Title: Hordeum vulgare M0Y7A7 (Uncharacterized protein)

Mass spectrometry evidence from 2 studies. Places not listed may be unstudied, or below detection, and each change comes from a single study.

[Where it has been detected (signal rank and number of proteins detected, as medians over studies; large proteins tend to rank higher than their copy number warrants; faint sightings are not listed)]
* root [rank 460 of 1900 (1 study)]
* shoot [rank 460 of 1800 (1 study)]
* root tip [rank 1100 of 3900 (1 study)]